Rattus norvegicus Ube2k (Ubiquitin-conjugating enzyme E2K)

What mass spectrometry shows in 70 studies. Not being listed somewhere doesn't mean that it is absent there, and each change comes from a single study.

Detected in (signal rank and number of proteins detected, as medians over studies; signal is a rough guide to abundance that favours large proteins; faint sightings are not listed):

  heart primordium  #210 of 7200 (1 study)
  primitive heart tube  #340 of 7100 (1 study)
  spermatocytes  #630 of 4300 (1 study)
  trigeminal ganglion  #660 of 4800 (1 study)
  spermatids  #620 of 4200 (1 study)
  INS-1E cells  #820 of 6300 (2 studies, 810 to 840)
  submandibular gland  #850 of 4700 (1 study)
  Sertoli cells  #890 of 4400 (1 study)
  astrocytes  #840 of 3700 (1 study)
  cardiac fibroblasts  #740 of 2800 (1 study)
  NR8383 cells  #1100 of 6000 (1 study)
  cardiomyocytes  #990 of 4000 (3 studies, 850 to 1500)
  INS-1 cells  #1200 of 5000 (1 study)
  cerebellar white matter  #1200 of 4900 (1 study)
  testis  #1100 of 4400 (2 studies, 1100 to 1200)
  nucleus accumbens  #1300 of 5900 (2 studies, 1100 to 1500)
  hippocampus  #1200 of 4400 (9 studies, middle half 1200 to 1700)
  cortical neurons  #1000 of 3300 (2 studies, 330 to 1800)
  cerebral cortex  #1100 of 3900 (1 study)
  kidney tubules  #1500 of 5900 (1 study)
  cultured neuronal cells  #1500 of 6300 (1 study)
  RCS cells  #1100 of 3400 (1 study)
  kidney  #1400 of 5100 (3 studies, 880 to 1500)
  spinal cord  #1700 of 6700 (2 studies, 1500 to 1900)
  bone marrow mesenchymal stromal cells  #1800 of 7300 (1 study)
  skeletal muscle  #1200 of 3400 (1 study)
  cerebellum molecular layer  #1500 of 5100 (1 study)
  heart left ventricle  #1200 of 3300 (4 studies, 960 to 2000)
  lung  #1900 of 7600 (2 studies, 1700 to 2000)
  ovary  #1100 of 2400 (1 study)
  thymus  #1400 of 3800 (1 study)
  liver  #1400 of 3600 (8 studies, middle half 1100 to 1600)
  heart  #1600 of 4500 (6 studies, 1000 to 3100)
  PC12 cells  #1500 of 3700 (2 studies, 1200 to 1700)
  left ventricle  #1800 of 5400 (1 study)
  frontal cortex  #1900 of 5800 (2 studies, 1800 to 2000)
  right ventricle  #1800 of 5300 (1 study)
  prostate  #1600 of 3900 (1 study)
  brain  #1400 of 3000 (4 studies, 1200 to 1600)
  cochlea  #1200 of 2000 (1 study)
  left atrium  #2000 of 5600 (1 study)
  right atrium  #2000 of 5700 (1 study)
  glomerulus  #2100 of 6200 (1 study)
  oligodendrocyte precursor cells  #1600 of 3400 (1 study)
  neocortex  #1600 of 3300 (1 study)
  atrial cardiomyocytes  #1900 of 4400 (1 study)
  R28 cells  #2000 of 4200 (1 study)
  medial prefrontal cortex  #2100 of 4500 (1 study)
  medial amygdala  #2100 of 4500 (1 study)
  neurointermediate lobe of pituitary  #3100 of 7400 (2 studies, 2800 to 3500)

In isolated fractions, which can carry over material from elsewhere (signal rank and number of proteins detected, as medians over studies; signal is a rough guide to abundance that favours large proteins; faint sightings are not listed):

  INS-1E cells, cytoplasm  #340 of 6800 (1 study)

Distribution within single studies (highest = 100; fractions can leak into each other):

  fractions of INS-1E cells: cytoplasm 100, whole 27, nucleus 1, membranes 1

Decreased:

  membrane-enriched fraction of rat L6 myoblast cell line differentiated into myotubes | 3 days of differentiation vs undifferentiated myoblasts | 1.4-fold (n=3)
  membrane-enriched fraction of rat L6 myoblast cell line differentiated into myotubes | 7-day myotubes vs undifferentiated myoblasts | 1.4-fold (n=3)

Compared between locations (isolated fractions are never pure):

  Rattus norvegicus INS-1E cells | cytoplasm vs total lysate | 2.8-fold higher (n=3)
  Rattus norvegicus INS-1E cells | membrane fraction vs total lysate | 44-fold lower (n=3)
  Rattus norvegicus INS-1E cells | nucleus vs total lysate | 31-fold lower (n=3)
  Rattus norvegicus | tubules vs glomeruli, after ex vivo perifusion | 2-fold higher (n=3)
  Rattus norvegicus | lung vs kidney | 1.6-fold lower (n=4)
  Rattus norvegicus | testis vs liver | 1.6-fold higher (n=3)